# HDAC1 – Histone deacetylase 1 in Homo sapiens (entries 1 to 299 of 899)

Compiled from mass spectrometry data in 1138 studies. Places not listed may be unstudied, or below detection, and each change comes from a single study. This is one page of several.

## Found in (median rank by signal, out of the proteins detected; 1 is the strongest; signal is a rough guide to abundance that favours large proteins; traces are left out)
Flp-In T-REx 293 cells; #180 of 8300 (1 study)
Merkel cell carcinoma xenograft tumor (Homo sapiens with Mus musculus); #260 of 11000 (1 study)
CD8+ CAR-T cells; #240 of 6400 (1 study)
T-ALL cells; #260 of 4800 (2 studies, 240 to 270)
umbilical cord blood; #180 of 2200 (1 study)
pluripotent stem cells; #300 of 5600 (1 study)
GSC456 glioblastoma stem cells; #340 of 7000 (1 study)
colon cancer cells; #350 of 6100 (1 study)
KARPAS-45 cells; #280 of 3400 (1 study)
H441 cells; #430 of 7600 (3 studies, 320 to 870)
Ewing sarcoma cells; #430 of 7300 (1 study)
HSB-2 cells; #290 of 3300 (1 study)
NALM-6 cells; #500 of 8100 (1 study)
ALL-SIL cells; #320 of 3300 (1 study)
KM12SM cells; #460 of 6700 (1 study)
prostate cancer cells; #510 of 8400 (2 studies, 380 to 650)
HMy2.C1R cells; #490 of 7700 (1 study)
trophectoderm-like cells; #540 of 8600 (1 study)
MFM223 and MDA-MB-231 cells; #480 of 6900 (1 study)
KM12C cells; #480 of 6800 (1 study)
P12-ICHIKAWA cells; #340 of 3300 (1 study)
OECM-1 cells; #490 of 6700 (1 study)
A375R cells; #460 of 5600 (1 study)
GP2d cells; #480 of 6200 (1 study)
CD4+ CAR-T cells; #450 of 5100 (1 study)
TEX cells; #530 of 6800 (1 study)
HPB-ALL cells; #370 of 3200 (1 study)
PEER cells; #380 of 3400 (1 study)
peripheral blood AML blasts; #500 of 5500 (1 study)
acute myeloid leukemia cells; #440 of 4300 (1 study)
RD cells; #590 of 7700 (2 studies, 340 to 850)
Jurkat cells; #540 of 6200 (17 studies, middle half 370 to 1000)
KM12L4a cells; #520 of 5600 (1 study)
1411H cells; #320 of 2100 (1 study)
thymus; #390 of 3100 (1 study)
CCRF-CEM cells; #430 of 3600 (1 study)
iPSC-derived midbrain progenitor cells; #580 of 6700 (1 study)
KBM-7 cells; #640 of 7500 (1 study)
SUP-T1 cells; #380 of 2700 (2 studies)
gastric cancer cell lines; #650 of 7500 (1 study)
PC-3 and PC-3M cells; #390 of 2600 (1 study)
LOUCY cells; #460 of 3600 (1 study)
MNT-1 cells; #580 of 5800 (2 studies, 410 to 740)
naive T cells; #570 of 5400 (1 study)
urothelial tumoroids; #480 of 3800 (1 study)
peripheral blood leukocytes; #500 of 4100 (1 study)
EA.hy926 cells; #700 of 7900 (2 studies, 600 to 790)
Ishikawa cells; #580 of 5400 (2 studies, 390 to 770)
JJN-3 cells; #730 of 8400 (1 study)
Mast97 cells; #740 of 8700 (1 study)
KM12 cells; #590 of 5500 (2 studies, 330 to 860)
MAST109 cells; #760 of 8700 (1 study)
MOLT-16 cells; #470 of 3400 (1 study)
AML blasts; #600 of 5000 (1 study)
451Lu cells; #530 of 4000 (1 study)
peripheral blood leukemia cells; #630 of 5600 (3 studies, 500 to 670)
memory T cells; #630 of 5500 (1 study)
liver metastasis; #710 of 7000 (1 study)
Ramos cells; #570 of 4500 (5 studies, 340 to 770)
T cells; #530 of 3700 (7 studies, 430 to 1300)
KYSE-270 cells; #790 of 8300 (1 study)
skin mast cells; #470 of 2900 (1 study)
SCC13 cells; #580 of 4400 (1 study)
lymphoma cell lines; #850 of 9100 (1 study)
OCI-Ly1 cells; #790 of 7900 (1 study)
NCI-H660 cells; #870 of 9500 (1 study)
MV4-11 cells; #720 of 6300 (6 studies, 370 to 1800)
lymphoblastoid cells; #540 of 3600 (2 studies, 480 to 610)
H460 cells; #620 of 4800 (2 studies, 620 to 630)
MOLT-4 cells; #680 of 5600 (2 studies, 550 to 810)
GAMG cells; #770 of 7000 (2 studies, 580 to 950)
Ewing sarcoma xenograft tumors (Homo sapiens with Mus musculus); #690 of 5600 (1 study)
KCNR cells; #870 of 8700 (1 study)
CD34+ hematopoietic stem/progenitor cells; #780 of 7000 (1 study)
HEK293T cells (Homo sapiens with Severe acute respiratory syndrome coronavirus 2); #680 of 5200 (1 study)
RS4;11 cells; #720 of 5800 (1 study)
N/TERT-1 keratinocytes; #780 of 6900 (1 study)
ERα-CALUX cells; #660 of 4700 (1 study)
H1975 cells; #520 of 3000 (1 study)
KG-1 cells; #750 of 6000 (1 study)
NT2 cells; #750 of 6100 (2 studies, 460 to 1000)
MEG-01 cells; #830 of 7300 (2 studies, 520 to 1100)
A431 cells; #860 of 7900 (3 studies, 510 to 1300)
cultured cancer cells; #900 of 8300 (1 study)
iPSC-derived retinal pigment epithelium; #860 of 7600 (1 study)
CD34+ bone marrow cells; #630 of 4100 (1 study)
urothelial tumor cells; #600 of 3700 (1 study)
low-density neutrophils; #570 of 3200 (1 study)
RKO cells; #720 of 5200 (9 studies, middle half 640 to 920)
SEM cells; #910 of 8100 (1 study)
Mono-Mac-6 cells; #780 of 6000 (1 study)
HL-60 cells; #740 of 5400 (5 studies, 470 to 830)
JHOC-5 cells; #850 of 6900 (2 studies, 520 to 1200)
mobilized peripheral blood CD34+ cells; #940 of 8300 (1 study)
OVCAR-3 cells; #970 of 8700 (2 studies, 680 to 1300)
KG-1a cells; #810 of 6000 (1 study)
low-grade serous ovarian cancer cells; #610 of 3400 (1 study)
CD4+ T cells; #760 of 5200 (4 studies, 300 to 1200)
transplanted colon organoids; #730 of 4700 (1 study)
ME-1 cells; #810 of 5800 (1 study)
exocrine pancreas; #890 of 6700 (1 study)
2102Ep cells; #620 of 3200 (1 study)
NCI-H929 cells; #1000 of 8500 (1 study)
SK-MEL-239 cells; #750 of 4700 (1 study)
bladder cancer cell lines; #770 of 4900 (1 study)
PNT1A cells; #800 of 5300 (1 study)
AGS cells; #800 of 5300 (3 studies, 600 to 820)
NCI-H1650 cells; #640 of 3300 (1 study)
DKFZ-BT66 cells; #840 of 5700 (1 study)
K562 cells; #860 of 5900 (23 studies, middle half 500 to 1300)
A375 cells; #860 of 5900 (14 studies, middle half 650 to 1300)
WM239A cells; #950 of 7200 (1 study)
EOL-1 cells; #860 of 5900 (1 study)
DAOY cells; #870 of 5900 (2 studies, 740 to 990)
epidermal keratinocytes; #660 of 3400 (2 studies, 610 to 700)
PLB-985 cells; #870 of 5900 (1 study)
Huh7 cells; #940 of 6900 (13 studies, middle half 830 to 1200)
induced regulatory T cells; #670 of 3500 (1 study)
MM6 cells; #880 of 5900 (1 study)
SD-1 cells; #870 of 5700 (1 study)
AC16 cells; #930 of 6500 (2 studies, 850 to 1000)
SIG-M5 cells; #880 of 5800 (1 study)
COR-L24 cells; #1100 of 8500 (1 study)
CuFi-5 cells; #700 of 3700 (1 study)
CHLA-266 cells; #610 of 2700 (1 study)
naive B cells; #670 of 3300 (2 studies, 540 to 800)
Burkitt lymphoma tumor; #820 of 4900 (1 study)
metastatic pancreatic ductal adenocarcinoma tumor; #980 of 7000 (1 study)
VCaP cells; #930 of 6300 (2 studies, 670 to 1200)
HAP1 cells; #990 of 7000 (12 studies, middle half 860 to 1300)
mammary epithelial and breast cancer cell lines; #780 of 4300 (1 study)
22Rv1 cells; #860 of 5100 (8 studies, middle half 650 to 1300)
HEL92.1.7 cells; #910 of 5800 (1 study)
colorectal cancer organoids; #940 of 6200 (3 studies, 380 to 1500)
JeKo-1 cells; #890 of 5500 (1 study)
leukemic stem/progenitor cells; #1100 of 7800 (1 study)
BEAS-2B cells; #610 of 2500 (3 studies, 520 to 1600)
HCCLM3 cells; #920 of 5800 (1 study)
PL-21 cells; #920 of 5700 (1 study)
A2780 cells; #950 of 6100 (4 studies, 420 to 1300)
bone marrow; #760 of 3800 (2 studies, 680 to 830)
colon organoids; #710 of 3300 (3 studies, 700 to 1400)
activated CD4+ T cells; #720 of 3400 (1 study)
CD8+ T cells; #600 of 2400 (4 studies, 460 to 780)
LS180 cells; #1300 of 11000 (1 study)
patient-derived glioblastoma cells; #790 of 4100 (1 study)
peripheral blood mononuclear cells; #960 of 5900 (5 studies, 510 to 1700)
Kasumi-1 cells; #840 of 4500 (3 studies, 800 to 1900)
U937 cells; #910 of 5400 (6 studies, 720 to 2100)
OCI-AML5 cells; #960 of 5900 (1 study)
ML-2 cells; #960 of 5800 (1 study)
A549 cells (Homo sapiens with Simian adenovirus Y25 with Severe acute respiratory syndrome coronavirus 2); #1000 of 6400 (1 study)
chronic lymphocytic leukemia cells; #790 of 3800 (3 studies, 500 to 1300)
BT-20 cells; #1200 of 8100 (1 study)
lung adenocarcinoma cells; #1100 of 7100 (2 studies, 720 to 1400)
QBI-293 cells; #1100 of 7000 (1 study)
OCI-AML3 cells; #860 of 4300 (3 studies, 550 to 1500)
SU.86.86 cells; #1200 of 7900 (1 study)
SET-2 cells; #1000 of 5900 (1 study)
THP-1 cells; #940 of 5100 (15 studies, middle half 620 to 1200)
CD3+ T cells; #730 of 3100 (1 study)
HEK293T cells; #960 of 5300 (44 studies, middle half 630 to 1400)
SKM-1 cells; #1000 of 6000 (1 study)
Panc-1 cells; #990 of 5600 (8 studies, middle half 920 to 1200)
dermal microvascular endothelial cells; #1100 of 6700 (2 studies, 700 to 1500)
NB4 cells; #930 of 4900 (2 studies, 880 to 990)
PC-3 cells; #1000 of 5800 (10 studies, middle half 900 to 1400)
OCI-AML2 cells; #970 of 5200 (2 studies, 770 to 1200)
A549 cells (Homo sapiens with Human adenovirus C serotype 5); #1000 of 5600 (1 study)
KURAMOCHI cells; #960 of 5100 (1 study)
RPMI-8226 cells; #1100 of 6200 (2 studies, 340 to 1800)
HK-2 cells; #910 of 4600 (2 studies, 510 to 1300)
HaCaT cells; #770 of 3200 (8 studies, middle half 620 to 890)
T-REx-293 cells; #1100 of 7100 (2 studies, 850 to 1400)
DKFZ-BT40 cells; #1000 of 5600 (1 study)
A549-ACE2 cells (Homo sapiens with Severe acute respiratory syndrome-related coronavirus); #1000 of 5700 (1 study)
NCI-H1568 cells; #1200 of 7200 (1 study)
Calu-3 cells (Homo sapiens with Severe acute respiratory syndrome coronavirus 2); #1200 of 7400 (4 studies, 980 to 1500)
T24 cells; #910 of 4400 (4 studies, 470 to 2800)
N/TERT keratinocytes; #950 of 4700 (1 study)
A673 cells; #1100 of 5900 (2 studies, 1000 to 1100)
MCF-7 cells; #920 of 4400 (34 studies, middle half 620 to 1400)
CD4+CCR6+ T cells; #980 of 5000 (1 study)
Calu-3 cells; #1200 of 7400 (2 studies, 830 to 1600)
CD8+ T cell clones; #740 of 2800 (1 study)
293T cells; #1000 of 5400 (2 studies, 620 to 1400)
B cells; #750 of 2900 (3 studies, 530 to 2000)
MelJuSo cells; #1000 of 5000 (2 studies, 700 to 1300)
AsPC-1 cells; #890 of 4000 (3 studies, 770 to 930)
THP-1 macrophages; #990 of 4800 (8 studies, middle half 790 to 1900)
HFFF2 cells (Homo sapiens with Human betaherpesvirus 5); #1200 of 6800 (1 study)
BLM cells; #1300 of 7700 (1 study)
C1R cells; #680 of 2200 (1 study)
A549 cells; #1100 of 6300 (26 studies, middle half 960 to 1700)
SiHa cells (Homo sapiens with Human papillomavirus type 16); #900 of 3900 (1 study)
U1 cells (Homo sapiens with Human immunodeficiency virus 1); #1100 of 6400 (1 study)
HMC3 cells; #1300 of 8200 (1 study)
UT-7 cells; #1100 of 5900 (1 study)
HFF-1 cells; #1100 of 6000 (2 studies, 690 to 1500)
HT-29 cells; #1200 of 7100 (6 studies, 560 to 2000)
U-87 MG cells; #1200 of 7400 (3 studies, 540 to 3100)
LN-18 cells; #680 of 2300 (1 study)
pleura; #1100 of 5500 (1 study)
SK-MEL-28 cells; #1200 of 7000 (2 studies, 940 to 1500)
Expi293F cells; #850 of 3400 (1 study)
SW620 cells; #1200 of 6500 (5 studies, 570 to 1300)
BE(2)-C cells; #1300 of 7400 (1 study)
LNCaP AI cells; #1200 of 6700 (1 study)
H1299 cells; #1300 of 7300 (3 studies, 370 to 1400)
cancer cell lines; #1200 of 6900 (2 studies, 820 to 1600)
RH36 cells; #960 of 4300 (1 study)
HCT116 cells; #1100 of 5300 (31 studies, middle half 780 to 1600)
ovarian tumor; #1300 of 7300 (3 studies, 1200 to 2700)
NCI-H1975 cells; #1100 of 5500 (2 studies, 770 to 1400)
melanoma; #1300 of 7300 (3 studies, 890 to 2800)
neural stem cells; #1400 of 8400 (2 studies, 1300 to 1500)
Huh7 cells (Homo sapiens with Dengue virus); #640 of 1800 (1 study)
OVSAHO cells; #1100 of 5000 (1 study)
MKN cells; #710 of 2200 (1 study)
oral squamous cell carcinoma; #1000 of 4600 (1 study)
MIA PaCa-2 cells; #1100 of 5000 (12 studies, middle half 900 to 1300)
ARPE-19 cells; #1200 of 6600 (2 studies, 1200 to 1300)
Huh1 cells; #1200 of 5900 (2 studies, 1100 to 1200)
liver sinusoidal endothelial cells; #1300 of 6800 (1 study)
tumor; #1200 of 6200 (1 study)
A549 cells (Homo sapiens with Influenza A virus); #1400 of 8600 (3 studies, 1300 to 2000)
LM3 cells; #1100 of 5300 (1 study)
LPS141 cells; #1300 of 6600 (1 study)
SF188 cells; #810 of 2800 (1 study)
293T cells (Homo sapiens with Severe acute respiratory syndrome coronavirus 2); #1400 of 7600 (1 study)
HEK293 cells; #1200 of 5500 (47 studies, middle half 680 to 1700)
HepG2 cells; #1200 of 6200 (19 studies, middle half 710 to 2000)
ascending colon; #740 of 2300 (1 study)
MD55A3 cells; #1400 of 7700 (1 study)
Huh7 cells (Homo sapiens with MERS coronavirus); #1300 of 6900 (1 study)
cervical squamous cell carcinoma cells; #1200 of 6300 (1 study)
regulatory T cells; #870 of 3100 (1 study)
1321N1 cells; #1600 of 11000 (1 study)
ovarian clear cell carcinoma cells; #1200 of 6100 (1 study)
SUIT-2.028 cells; #660 of 1700 (1 study)
hematopoietic stem cells; #940 of 3500 (1 study)
prostate; #1100 of 4700 (2 studies, 820 to 1400)
OV231 cells; #1400 of 7200 (1 study)
iPSC-derived endothelial cells; #1300 of 6700 (1 study)
adipose tissue mast cells; #890 of 3000 (1 study)
BT-474 cells; #1200 of 5800 (4 studies, 570 to 2300)
colorectal adenoma; #1200 of 5200 (2 studies, 760 to 1600)
conventional CD4+ T cells; #900 of 3000 (1 study)
patient-derived tumoroids; #1300 of 6600 (1 study)
SCaBER cells; #1200 of 5400 (1 study)
endothelial colony forming cells; #1500 of 8300 (1 study)
pheochromocytoma cells; #990 of 3600 (1 study)
CaOV3 cells; #1200 of 5000 (1 study)
IGROV1 cells; #1200 of 5200 (1 study)
HBLAK cells; #820 of 2400 (1 study)
BT12 cells; #810 of 2400 (1 study)
ChiPS4 cells; #1000 of 3900 (1 study)
pancreatic neuroendocrine neoplasm; #1400 of 7000 (1 study)
T2 cells; #1200 of 4700 (1 study)
MDA-MB-468 cells; #1300 of 5600 (5 studies, 900 to 2500)
AML cells; #1300 of 5800 (4 studies, 380 to 2300)
TT cells; #1500 of 8100 (1 study)
breast cell lines; #820 of 2300 (1 study)
MOLM-13 cells; #1200 of 4800 (4 studies, 490 to 1600)
gingival crevicular fluid (Homo sapiens with microbial community); #850 of 2500 (1 study)
U2OS cells; #1200 of 4800 (20 studies, middle half 810 to 2000)
intestinal organoid monolayers (Homo sapiens with microbial community); #1400 of 6300 (1 study)
cardiac endothelial cells; #1600 of 8400 (1 study)
MUTZ-3 cells; #1100 of 4200 (1 study)
A549 cells (Homo sapiens with Influenza B virus); #1300 of 5300 (1 study)
gingival epithelial cells; #590 of 1100 (1 study)
NCI-H838 cells; #980 of 3100 (1 study)
HUVEC-CS cells; #1300 of 5900 (1 study)
glioma stem cells; #1500 of 7000 (3 studies, 1000 to 1800)
OMM2.3 cells; #1000 of 3300 (1 study)
induced neurons; #1500 of 7600 (3 studies, 720 to 3900)
SK-MEL-147 cells; #1600 of 8000 (1 study)
OV81.2 cells; #1500 of 7200 (1 study)
enteroids; #1400 of 6300 (1 study)
hESC-derived organoids; #1500 of 7200 (1 study)
LP-1 cells; #1600 of 8100 (1 study)
ovary; #1100 of 3600 (2 studies, 1000 to 1200)
MCF7 and T47D cells; #1600 of 7400 (1 study)
kidney organoids; #1100 of 3800 (2 studies, 1000 to 1200)
bronchial epithelial cells; #1300 of 5500 (1 study)
SUIT-2 cells; #870 of 2300 (2 studies, 840 to 890)
WM-266-4 cells; #900 of 2500 (1 study)
HSC-6 cells; #1000 of 3200 (1 study)
SW480 cells; #1500 of 6900 (7 studies, 650 to 3800)
NUGC cells; #870 of 2200 (1 study)
U251 cells; #1400 of 5400 (3 studies, 1300 to 2100)
Huh7 xenograft tumor (Homo sapiens with Mus musculus); #1200 of 4400 (1 study)
HUVEC; #1500 of 6500 (5 studies, 870 to 2100)
PL45 cells; #920 of 2500 (1 study)
lung endothelial cells; #1700 of 8500 (1 study)
A431/CCKBR cells; #1100 of 3500 (1 study)
HCT-15 cells; #1400 of 5900 (2 studies, 580 to 2300)
pancreatic cancer cells; #1500 of 6300 (3 studies, 310 to 1600)
NB1 cells; #1700 of 8300 (2 studies, 960 to 2500)